== Protein composition of mouse heart from wild-type and Polrmt S582F knock-in mice (1 to 335 of 2687) ==

Whole hearts were taken from 15-week-old wild-type mice and from mice homozygous for S582F, a knock-in substitution in POLRMT. POLRMT is the only known mitochondrial RNA polymerase and transcribes the mitochondrial genome, which encodes core subunits of the respiratory chain. The substitution models a dominant human disease variant that lowers mitochondrial transcript levels, and both genotypes are combined here to describe the heart proteome.

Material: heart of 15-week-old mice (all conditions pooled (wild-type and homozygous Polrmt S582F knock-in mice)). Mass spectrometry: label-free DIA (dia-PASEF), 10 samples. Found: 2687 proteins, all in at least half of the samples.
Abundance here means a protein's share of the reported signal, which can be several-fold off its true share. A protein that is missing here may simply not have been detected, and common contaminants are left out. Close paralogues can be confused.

1. Hba – Hemoglobin subunit alpha — 3.1%
2. Acta1 – Actin, alpha skeletal muscle — 3%
3. Myh6 – Myosin-6 — 2.3%
4. Atp5f1b – ATP synthase F(1) complex catalytic subunit beta, mitochondrial — 2.2%
5. Myl2 – Myosin regulatory light chain 2, ventricular/cardiac muscle isoform — 1.7%
6. Mb – Myoglobin — 1.7%
7. Mdh2 – Malate dehydrogenase, mitochondrial — 1.5%
8. Alb – Albumin — 1.5%
9. Myl3 – Myosin light chain 3 — 1.4%
10. Tpm1 – Tropomyosin alpha-1 chain — 1.3%
11. Atp5f1d – ATP synthase F(1) complex subunit delta, mitochondrial — 1.3%
12. Atp5f1a – ATP synthase F(1) complex subunit alpha, mitochondrial — 1.3%
13. H2bc7/H2bc9/H2bc4/… – Histone H2B type 1-F/J/L — 1.2%
14. Tnnt2 – Troponin T, cardiac muscle — 1%
15. Aco2 – Aconitate hydratase, mitochondrial — 0.99%
16. Tnni3 – Troponin I, cardiac muscle — 0.94%
17. Gapdh – Glyceraldehyde-3-phosphate dehydrogenase — 0.78%
18. Mdh1 – Malate dehydrogenase, cytoplasmic — 0.78%
19. Cox6b1 – Cytochrome c oxidase subunit 6B1 — 0.76%
20. Hbb-b1 – Hemoglobin subunit beta-1 — 0.72%
21. Acaa2 – 3-ketoacyl-CoA thiolase, mitochondrial — 0.72%
22. Hspe1 – 10 kDa heat shock protein, mitochondrial — 0.71%
23. Got2 – Aspartate aminotransferase, mitochondrial — 0.7%
24. Idh2 – Isocitrate dehydrogenase [NADP], mitochondrial — 0.7%
25. Hadh – Hydroxyacyl-coenzyme A dehydrogenase, mitochondrial — 0.69%
26. Acat1 – Acetyl-CoA acetyltransferase, mitochondrial — 0.62%
27. Cox5a – Cytochrome c oxidase subunit 5A, mitochondrial — 0.62%
28. Etfb – Electron transfer flavoprotein subunit beta — 0.61%
29. Etfa – Electron transfer flavoprotein subunit alpha, mitochondrial — 0.6%
30. H2ac21 – Histone H2A type 2-B — 0.59%
31. Acadm – Medium-chain specific acyl-CoA dehydrogenase, mitochondrial — 0.58%
32. Apoa1 – Apolipoprotein A-I — 0.54%
33. Uqcrfs1 – Cytochrome b-c1 complex subunit Rieske, mitochondrial — 0.53%
34. Uqcrc1 – Cytochrome b-c1 complex subunit 1, mitochondrial — 0.52%
35. Ckm – Creatine kinase M-type — 0.52%
36. Uqcrc2 – Cytochrome b-c1 complex subunit 2, mitochondrial — 0.5%
37. Des – Desmin — 0.5%
38. Prdx5 – Peroxiredoxin-5, mitochondrial — 0.5%
39. Akr1b1 – Aldo-keto reductase family 1 member B1 — 0.49%
40. Hadhb – Trifunctional enzyme subunit beta, mitochondrial — 0.48%
41. Eno3 – Beta-enolase — 0.47%
42. Atp5pf – ATP synthase peripheral stalk subunit F6, mitochondrial — 0.47%
43. Idh3a – Isocitrate dehydrogenase [NAD] subunit alpha, mitochondrial — 0.47%
44. Prdx2 – Peroxiredoxin-2 — 0.46%
45. Uqcrb – Cytochrome b-c1 complex subunit 7 — 0.46%
46. Suclg1 – Succinate--CoA ligase [ADP/GDP-forming] subunit alpha, mitochondrial — 0.45%
47. Tpi1 – Triosephosphate isomerase — 0.44%
48. Cycs – Cytochrome c, somatic — 0.43%
49. Hadha – Trifunctional enzyme subunit alpha, mitochondrial — 0.43%
50. Actn2 – Alpha-actinin-2 — 0.43%
51. Sdhb – Succinate dehydrogenase [ubiquinone] iron-sulfur subunit, mitochondrial — 0.43%
52. Aldoa – Fructose-bisphosphate aldolase A — 0.42%
53. Acadl – Long-chain specific acyl-CoA dehydrogenase, mitochondrial — 0.42%
54. Got1 – Aspartate aminotransferase, cytoplasmic — 0.41%
55. Cs – Citrate synthase, mitochondrial — 0.41%
56. Myh3 – Myosin-3 — 0.4%
57. Fh – Fumarate hydratase, mitochondrial — 0.4%
58. Sod1 – Superoxide dismutase [Cu-Zn] — 0.39%
59. Serpina1b – Alpha-1-antitrypsin 1-2 — 0.38%
60. Hspd1 – 60 kDa heat shock protein, mitochondrial — 0.38%
61. Atp5po – ATP synthase peripheral stalk subunit OSCP, mitochondrial — 0.37%
62. Atp5pd – ATP synthase peripheral stalk subunit d, mitochondrial — 0.36%
63. Cyc1 – Cytochrome c1, heme protein, mitochondrial — 0.36%
64. Decr1 – 2,4-dienoyl-CoA reductase [(3E)-enoyl-CoA-producing], mitochondrial — 0.36%
65. Myoz2 – Myozenin-2 — 0.35%
66. Atp5f1c – ATP synthase F(1) complex subunit gamma, mitochondrial — 0.35%
67. H2ac4/H2ac6/H2ac7/… – Histone H2A type 1-B — 0.35%
68. Ndufs6 – NADH dehydrogenase [ubiquinone] iron-sulfur protein 6, mitochondrial — 0.34%
69. Mybpc3 – Myosin-binding protein C, cardiac-type — 0.34%
70. Ldhb – L-lactate dehydrogenase B chain — 0.33%
71. Ak1 – Adenylate kinase isoenzyme 1 — 0.33%
72. Hspa9 – Stress-70 protein, mitochondrial — 0.33%
73. Tnnc1 – Troponin C, slow skeletal and cardiac muscles — 0.32%
74. Pkm – Pyruvate kinase PKM — 0.32%
75. Hpx – Hemopexin — 0.32%
76. Pgam2 – Phosphoglycerate mutase 2 — 0.31%
77. Eef1a2 – Elongation factor 1-alpha 2 — 0.31%
78. Prdx3 – Thioredoxin-dependent peroxide reductase, mitochondrial — 0.31%
79. Ech1 – Delta(3,5)-Delta(2,4)-dienoyl-CoA isomerase, mitochondrial — 0.31%
80. Ckmt2 – Creatine kinase S-type, mitochondrial — 0.3%
81. Dlst – Dihydrolipoyllysine-residue succinyltransferase component of 2-oxoglutarate dehydrogenase complex, mitochondrial — 0.3%
82. Ldb3 – LIM domain-binding protein 3 — 0.3%
83. Echs1 – Enoyl-CoA hydratase, mitochondrial — 0.3%
84. Sod2 – Superoxide dismutase [Mn], mitochondrial — 0.29%
85. Sucla2 – Succinate--CoA ligase [ADP-forming] subunit beta, mitochondrial — 0.29%
86. Srl – Sarcalumenin — 0.28%
87. Atp5f1e – ATP synthase F(1) complex subunit epsilon, mitochondrial — 0.28%
88. Actg2 – Actin, gamma-enteric smooth muscle — 0.28%
89. Dld – Dihydrolipoyl dehydrogenase, mitochondrial — 0.28%
90. Cryab – Alpha-crystallin B chain — 0.28%
91. Fabp3 – Fatty acid-binding protein, heart — 0.27%
92. Acadvl – Very long-chain specific acyl-CoA dehydrogenase, mitochondrial — 0.27%
93. Ndufs1 – NADH-ubiquinone oxidoreductase 75 kDa subunit, mitochondrial — 0.27%
94. Crip2 – Cysteine-rich protein 2 — 0.27%
95. Ndufa2 – NADH dehydrogenase [ubiquinone] 1 alpha subcomplex subunit 2 — 0.27%
96. Slc25a4 – ADP/ATP translocase 1 — 0.26%
97. Gatd3 – Glutamine amidotransferase-like class 1 domain-containing protein 3, mitochondrial — 0.26%
98. Ppia – Peptidyl-prolyl cis-trans isomerase A — 0.26%
99. Ndufs8 – NADH dehydrogenase [ubiquinone] iron-sulfur protein 8, mitochondrial — 0.26%
100. Acot13 – Acyl-coenzyme A thioesterase 13 — 0.26%
101. Uqcrh – Cytochrome b-c1 complex subunit 6, mitochondrial — 0.25%
102. H4c1 – Histone H4 — 0.25%
103. Pdhb – Pyruvate dehydrogenase E1 component subunit beta, mitochondrial — 0.25%
104. Ogdh – 2-oxoglutarate dehydrogenase complex component E1 — 0.24%
105. Dlat – Dihydrolipoyllysine-residue acetyltransferase component of pyruvate dehydrogenase complex, mitochondrial — 0.24%
106. Pdha1 – Pyruvate dehydrogenase E1 component subunit alpha, somatic form, mitochondrial — 0.24%
107. Ndufa6 – NADH dehydrogenase [ubiquinone] 1 alpha subcomplex subunit 6 — 0.24%
108. Mtatp8 – ATP synthase F(0) complex subunit 8 — 0.23%
109. Myom1 – Myomesin-1 — 0.23%
110. Pgk1 – Phosphoglycerate kinase 1 — 0.23%
111. Ndufa7 – NADH dehydrogenase [ubiquinone] 1 alpha subcomplex subunit 7 — 0.23%
112. Pdlim5 – PDZ and LIM domain protein 5 — 0.23%
113. Apoa2 – Apolipoprotein A-II — 0.22%
114. Acads – Short-chain specific acyl-CoA dehydrogenase, mitochondrial — 0.22%
115. Hspa8 – Heat shock cognate 71 kDa protein — 0.21%
116. Vdac1 – Non-selective voltage-gated ion channel VDAC1 — 0.21%
117. Eno1 – Alpha-enolase — 0.21%
118. Etfdh – Electron transfer flavoprotein-ubiquinone oxidoreductase, mitochondrial — 0.2%
119. Slc25a3 – Solute carrier family 25 member 3 — 0.2%
120. Ivd – Isovaleryl-CoA dehydrogenase, mitochondrial — 0.2%
121. Prdx1 – Peroxiredoxin-1 — 0.2%
122. Tf – Serotransferrin — 0.2%
123. Nme2 – Nucleoside diphosphate kinase B — 0.2%
124. Atp5me – ATP synthase F(0) complex subunit e, mitochondrial — 0.2%
125. Coq9 – Ubiquinone biosynthesis protein COQ9, mitochondrial — 0.2%
126. Pygm – Glycogen phosphorylase, muscle form — 0.19%
127. Fabp4 – Fatty acid-binding protein, adipocyte — 0.19%
128. Sdha – Succinate dehydrogenase [ubiquinone] flavoprotein subunit, mitochondrial — 0.19%
129. Csrp3 – Cysteine and glycine-rich protein 3 — 0.19%
130. Nipsnap2 – Protein NipSnap homolog 2 — 0.19%
131. H1-1 – Histone H1.1 — 0.19%
132. Hspb1 – Heat shock protein beta-1 — 0.19%
133. Ndufa5 – NADH dehydrogenase [ubiquinone] 1 alpha subcomplex subunit 5 — 0.18%
134. Ndufa4 – Cytochrome c oxidase subunit NDUFA4 — 0.18%
135. Eci1 – Enoyl-CoA delta isomerase 1, mitochondrial — 0.18%
136. Atp5pb – ATP synthase peripheral stalk subunit b, mitochondrial — 0.18%
137. Ndufs3 – NADH dehydrogenase [ubiquinone] iron-sulfur protein 3, mitochondrial — 0.18%
138. Ahsg – Alpha-2-HS-glycoprotein — 0.18%
139. Mif – Macrophage migration inhibitory factor — 0.18%
140. Cox4i1 – Cytochrome c oxidase subunit 4 isoform 1, mitochondrial — 0.18%
141. Ndufs7 – NADH dehydrogenase [ubiquinone] iron-sulfur protein 7, mitochondrial — 0.17%
142. Serpina3k – Serine protease inhibitor A3K — 0.16%
143. Hint1 – Adenosine 5'-monophosphoramidase HINT1 — 0.16%
144. Serpina1a – Alpha-1-antitrypsin 1-1 — 0.16%
145. Ndufs5 – NADH dehydrogenase [ubiquinone] iron-sulfur protein 5 — 0.16%
146. Acot2 – Acyl-coenzyme A thioesterase 2, mitochondrial — 0.16%
147. Hint2 – Adenosine 5'-monophosphoramidase HINT2 — 0.15%
148. Ppif – Peptidyl-prolyl cis-trans isomerase F, mitochondrial — 0.15%
149. Ndufa10 – NADH dehydrogenase [ubiquinone] 1 alpha subcomplex subunit 10, mitochondrial — 0.15%
150. Ttn – Titin — 0.15%
151. Ndufv2 – NADH dehydrogenase [ubiquinone] flavoprotein 2, mitochondrial — 0.15%
152. Ndufa13 – NADH dehydrogenase [ubiquinone] 1 alpha subcomplex subunit 13 — 0.14%
153. Actb/Actg1 – Actin, cytoplasmic 1 — 0.14%
154. H3-5/H3c1/H3c2/… – Histone H3.3C — 0.14%
155. Ndufv1 – NADH dehydrogenase [ubiquinone] flavoprotein 1, mitochondrial — 0.14%
156. Ndufv3 – NADH dehydrogenase [ubiquinone] flavoprotein 3, mitochondrial — 0.14%
157. Fkbp1a – Peptidyl-prolyl cis-trans isomerase FKBP1A — 0.13%
158. Casq2 – Calsequestrin-2 — 0.13%
159. Prdx6 – Peroxiredoxin-6 — 0.13%
160. Vim – Vimentin — 0.13%
161. Gstm1 – Glutathione S-transferase Mu 1 — 0.13%
162. Atp5mf – ATP synthase F(0) complex subunit f, mitochondrial — 0.13%
163. Pebp1 – Phosphatidylethanolamine-binding protein 1 — 0.13%
164. Tuba8 – Tubulin alpha-8 chain — 0.13%
165. Atp2a2 – Sarcoplasmic/endoplasmic reticulum calcium ATPase 2 — 0.12%
166. Oxct1 – Succinyl-CoA:3-ketoacid coenzyme A transferase 1, mitochondrial — 0.12%
167. Macrod1 – ADP-ribose glycohydrolase MACROD1 — 0.12%
168. Nnt – NAD(P) transhydrogenase, mitochondrial — 0.12%
169. Aldh6a1 – Methylmalonate-semialdehyde/malonate-semialdehyde dehydrogenase [acylating], mitochondrial — 0.11%
170. Cfl2 – Cofilin-2 — 0.11%
171. Fhl2 – Four and a half LIM domains protein 2 — 0.11%
172. Hspb6 – Heat shock protein beta-6 — 0.11%
173. Ndufs4 – NADH dehydrogenase [ubiquinone] iron-sulfur protein 4, mitochondrial — 0.11%
174. Mtco2 – Cytochrome c oxidase subunit 2 — 0.11%
175. Tufm – Elongation factor Tu, mitochondrial — 0.11%
176. Cox5b – Cytochrome c oxidase subunit 5B, mitochondrial — 0.11%
177. Ndufb9 – NADH dehydrogenase [ubiquinone] 1 beta subcomplex subunit 9 — 0.11%
178. Scp2 – Sterol carrier protein 2 — 0.1%
179. Ldha – L-lactate dehydrogenase A chain — 0.1%
180. Ndufb10 – NADH dehydrogenase [ubiquinone] 1 beta subcomplex subunit 10 — 0.1%
181. Uqcrq – Cytochrome b-c1 complex subunit 8 — 0.1%
182. Myh9 – Myosin-9 — 0.1%
183. Hp – Haptoglobin — 0.098%
184. Tubb5 – Tubulin beta-5 chain — 0.097%
185. Glo1 – Lactoylglutathione lyase — 0.097%
186. Ndufc2 – NADH dehydrogenase [ubiquinone] 1 subunit C2 — 0.094%
187. Acss1 – Acetyl-coenzyme A synthetase 2-like, mitochondrial — 0.094%
188. Atp5mg – ATP synthase F(0) complex subunit g, mitochondrial — 0.094%
189. Gstm2 – Glutathione S-transferase Mu 2 — 0.093%
190. Serpina1d – Alpha-1-antitrypsin 1-4 — 0.093%
191. Idh3g – Isocitrate dehydrogenase [NAD] subunit gamma 1, mitochondrial — 0.093%
192. Immt – MICOS complex subunit Mic60 — 0.093%
193. Nebl – Nebulette — 0.092%
194. Park7 – Parkinson disease protein 7 homolog — 0.092%
195. Mrps22 – Small ribosomal subunit protein mS22 — 0.089%
196. Hspa5 – Endoplasmic reticulum chaperone BiP — 0.089%
197. Lamc1 – Laminin subunit gamma-1 — 0.086%
198. Hsp90ab1 – Heat shock protein HSP 90-beta — 0.085%
199. Msn – Moesin — 0.084%
200. Hspb8 – Heat shock protein beta-8 — 0.082%
201. Vdac2 – Non-selective voltage-gated ion channel VDAC2 — 0.082%
202. Timm13 – Mitochondrial import inner membrane translocase subunit Tim13 — 0.082%
203. Lgals1 – Galectin-1 — 0.081%
204. Cox6a2 – Cytochrome c oxidase subunit 6A2, mitochondrial — 0.081%
205. Serpina1e – Alpha-1-antitrypsin 1-5 — 0.08%
206. Pfn1 – Profilin-1 — 0.08%
207. Gpi – Glucose-6-phosphate isomerase — 0.079%
208. Plg – Plasminogen — 0.079%
209. Hsd17b10 – 3-hydroxyacyl-CoA dehydrogenase type-2 — 0.079%
210. Anxa6 – Annexin A6 — 0.078%
211. Dbi – Acyl-CoA-binding protein — 0.078%
212. Ndufb4 – NADH dehydrogenase [ubiquinone] 1 beta subcomplex subunit 4 — 0.077%
213. Bcat2 – Branched-chain-amino-acid aminotransferase, mitochondrial — 0.076%
214. Aldh2 – Aldehyde dehydrogenase, mitochondrial — 0.075%
215. Adk – Adenosine kinase — 0.074%
216. Crat – Carnitine O-acetyltransferase — 0.074%
217. Vcl – Vinculin — 0.074%
218. Kng1 – Kininogen-1 — 0.073%
219. Phb1 – Prohibitin 1 — 0.072%
220. Mug1 – Murinoglobulin-1 — 0.072%
221. Trap1 – Heat shock protein 75 kDa, mitochondrial — 0.072%
222. Acad10 – Acyl-CoA dehydrogenase family member 10 — 0.071%
223. Ndufb5 – NADH dehydrogenase [ubiquinone] 1 beta subcomplex subunit 5, mitochondrial — 0.069%
224. Trim72 – Tripartite motif-containing protein 72 — 0.068%
225. Dhrs4 – Dehydrogenase/reductase SDR family member 4 — 0.068%
226. Glrx – Glutaredoxin-1 — 0.068%
227. Ndufs2 – NADH dehydrogenase [ubiquinone] iron-sulfur protein 2, mitochondrial — 0.068%
228. Aldh5a1 – Succinate-semialdehyde dehydrogenase, mitochondrial — 0.067%
229. Chchd3 – MICOS complex subunit Mic19 — 0.067%
230. Fam162a – Protein FAM162A — 0.067%
231. Gc – Vitamin D-binding protein — 0.066%
232. Cox7a1 – Cytochrome c oxidase subunit 7A1, mitochondrial — 0.066%
233. Ctsd – Cathepsin D — 0.065%
234. Uqcr10 – Cytochrome b-c1 complex subunit 9 — 0.065%
235. Arhgdia – Rho GDP-dissociation inhibitor 1 — 0.065%
236. Selenbp1 – Methanethiol oxidase — 0.064%
237. Ndufa9 – NADH dehydrogenase [ubiquinone] 1 alpha subcomplex subunit 9, mitochondrial — 0.062%
238. Pzp – Pregnancy zone protein — 0.062%
239. H1-2 – Histone H1.2 — 0.062%
240. Pygb – Glycogen phosphorylase, brain form — 0.062%
241. Eef2 – Elongation factor 2 — 0.062%
242. Fdx2 – Ferredoxin-2, mitochondrial — 0.061%
243. Hsd17b8 – (3R)-3-hydroxyacyl-CoA dehydrogenase — 0.061%
244. Ndufa8 – NADH dehydrogenase [ubiquinone] 1 alpha subcomplex subunit 8 — 0.06%
245. Atp5if1 – ATPase inhibitor, mitochondrial — 0.059%
246. Ndrg2 – Protein NDRG2 — 0.059%
247. Hsdl2 – Hydroxysteroid dehydrogenase-like protein 2 — 0.059%
248. Ywhag – 14-3-3 protein gamma — 0.059%
249. Pdhx – Pyruvate dehydrogenase protein X component, mitochondrial — 0.059%
250. Ywhae – 14-3-3 protein epsilon — 0.058%
251. Pfkm – ATP-dependent 6-phosphofructokinase, muscle type — 0.058%
252. Eef1d – Elongation factor 1-delta — 0.058%
253. Ndufb11 – NADH dehydrogenase [ubiquinone] 1 beta subcomplex subunit 11, mitochondrial — 0.058%
254. Gstp1 – Glutathione S-transferase P 1 — 0.058%
255. Fga – Fibrinogen alpha chain — 0.058%
256. Apoc3 – Apolipoprotein C-III — 0.056%
257. Cpt2 – Carnitine O-palmitoyltransferase 2, mitochondrial — 0.055%
258. H1-4 – Histone H1.4 — 0.055%
259. Cavin1 – Caveolae-associated protein 1 — 0.055%
260. Pgm1 – Phosphoglucomutase-1 — 0.055%
261. Gsto1 – Glutathione S-transferase omega-1 — 0.055%
262. Dynll2 – Dynein light chain 2, cytoplasmic — 0.054%
263. Tubb4b – Tubulin beta-4B chain — 0.054%
264. Cox6c – Cytochrome c oxidase subunit 6C — 0.054%
265. Rps27a – Ubiquitin-ribosomal protein eS31 fusion protein — 0.054%
266. Phb2 – Prohibitin-2 — 0.054%
267. Msrb2 – Methionine-R-sulfoxide reductase B2, mitochondrial — 0.053%
268. Kgd4 – Alpha-ketoglutarate dehydrogenase component 4 — 0.053%
269. Tubb4a – Tubulin beta-4A chain — 0.053%
270. Bdh1 – D-beta-hydroxybutyrate dehydrogenase, mitochondrial — 0.053%
271. Blvrb – Flavin reductase (NADPH) — 0.052%
272. Acyp2 – Acylphosphatase-2 — 0.052%
273. Vwa8 – von Willebrand factor A domain-containing protein 8 — 0.05%
274. Acsl1 – Long-chain-fatty-acid--CoA ligase 1 — 0.05%
275. Lmna – Prelamin-A/C — 0.05%
276. Ces1c – Carboxylesterase 1C — 0.049%
277. Fgb – Fibrinogen beta chain — 0.049%
278. Anxa5 – Annexin A5 — 0.048%
279. Serpinc1 – Antithrombin-III — 0.048%
280. Hspb7 – Heat shock protein beta-7 — 0.048%
281. Aldh4a1 – Delta-1-pyrroline-5-carboxylate dehydrogenase, mitochondrial — 0.047%
282. Tmod1 – Tropomodulin-1 — 0.047%
283. Apobec2 – C->U-editing enzyme APOBEC-2 — 0.047%
284. Atox1 – Copper transport protein ATOX1 — 0.047%
285. Lum – Lumican — 0.046%
286. Hibch – 3-hydroxyisobutyryl-CoA hydrolase, mitochondrial — 0.046%
287. Myh14 – Myosin-14 — 0.045%
288. Tuba1c – Tubulin alpha-1C chain — 0.045%
289. Cavin4 – Caveolae-associated protein 4 — 0.044%
290. Pccb – Propionyl-CoA carboxylase beta chain, mitochondrial — 0.044%
291. Apoa4 – Apolipoprotein A-IV — 0.044%
292. Vcp – Transitional endoplasmic reticulum ATPase — 0.043%
293. Hspg2 – Basement membrane-specific heparan sulfate proteoglycan core protein — 0.043%
294. Bhmt – Betaine--homocysteine S-methyltransferase 1 — 0.043%
295. Eci2 – Enoyl-CoA delta isomerase 2 — 0.042%
296. Dbt – Lipoamide acyltransferase component of branched-chain alpha-keto acid dehydrogenase complex, mitochondrial — 0.042%
297. Myl6 – Myosin light polypeptide 6 — 0.042%
298. Adipoq – Adiponectin — 0.042%
299. Eif4a1 – Eukaryotic initiation factor 4A-I — 0.042%
300. Atp1a1 – Sodium/potassium-transporting ATPase subunit alpha-1 — 0.041%
301. Ighg2b – Immunoglobulin heavy constant gamma 2B — 0.041%
302. Bag3 – BAG family molecular chaperone regulator 3 — 0.04%
303. Eea1 – Early endosome antigen 1 — 0.04%
304. Mccc1 – Methylcrotonoyl-CoA carboxylase subunit alpha, mitochondrial — 0.039%
305. Hnrnpk – Heterogeneous nuclear ribonucleoprotein K — 0.039%
306. Ppa2 – Inorganic pyrophosphatase 2, mitochondrial — 0.039%
307. Mpi – Mannose-6-phosphate isomerase — 0.039%
308. Clybl – Citramalyl-CoA lyase, mitochondrial — 0.039%
309. Nid1 – Nidogen-1 — 0.039%
310. Rps21 – Small ribosomal subunit protein eS21 — 0.039%
311. C3 – Complement C3 — 0.038%
312. Dnaja3 – DnaJ homolog subfamily A member 3, mitochondrial — 0.038%
313. Flnc – Filamin-C — 0.037%
314. Smpx – Small muscular protein — 0.037%
315. Ighg1 – Ig gamma-1 chain C region secreted form — 0.037%
316. Dstn – Destrin — 0.036%
317. Mdp1 – Magnesium-dependent phosphatase 1 — 0.036%
318. Tgm2 – Protein-glutamine gamma-glutamyltransferase 2 — 0.036%
319. Slc25a11 – Mitochondrial 2-oxoglutarate/malate carrier protein — 0.036%
320. Sh3bgr – SH3 domain-binding glutamic acid-rich protein — 0.036%
321. Capzb – F-actin-capping protein subunit beta — 0.035%
322. Suclg2 – Succinate--CoA ligase [GDP-forming] subunit beta, mitochondrial — 0.035%
323. Gsta4 – Glutathione S-transferase A4 — 0.035%
324. Endog – Endonuclease G, mitochondrial — 0.035%
325. Ddt – D-dopachrome decarboxylase — 0.035%
326. Fdx1 – Adrenodoxin, mitochondrial — 0.035%
327. Lap3 – Cytosol aminopeptidase — 0.034%
328. Pdlim1 – PDZ and LIM domain protein 1 — 0.034%
329. Hibadh – 3-hydroxyisobutyrate dehydrogenase, mitochondrial — 0.034%
330. Coq6 – Ubiquinone biosynthesis monooxygenase COQ6, mitochondrial — 0.034%
331. Myot – Myotilin — 0.034%
332. Bphl – Serine hydrolase BPHL — 0.034%
333. Ak3 – GTP:AMP phosphotransferase AK3, mitochondrial — 0.033%
334. Usp15 – Ubiquitin carboxyl-terminal hydrolase 15 — 0.033%
335. Ephx2 – Bifunctional epoxide hydrolase 2 — 0.033%

The most abundant proteins are cardiac contractile components (Myh6, Myl2, Myl3, Tnnt2, Tnni3) together with myoglobin and many mitochondrial enzymes of oxidative phosphorylation, the TCA cycle and fatty acid oxidation, consistent with the heart's reliance on oxidative metabolism. Hemoglobin, albumin and apolipoprotein A-I come from blood retained in the tissue.